Arginine--tRNA ligase (argS), Streptococcus pneumoniae

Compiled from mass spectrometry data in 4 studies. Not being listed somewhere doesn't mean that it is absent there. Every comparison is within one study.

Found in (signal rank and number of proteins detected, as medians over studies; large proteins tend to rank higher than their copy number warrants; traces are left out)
• cultured cells	no. 100 of 1100 (4 studies, 46 to 160)

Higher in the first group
• cultures of Streptococcus pneumoniae strain 4559 | RPMI with glucose vs serum | 1.9x (n=6)
• cultures of Streptococcus pneumoniae strain 4559 | RPMI with galactose vs serum | 2x (n=6)
• cultures of Streptococcus pneumoniae strain 947 | RPMI with glucose vs serum | 1.5x (n=6)
• cultures of Streptococcus pneumoniae strain 947 | RPMI with galactose vs serum | 1.7x (n=6)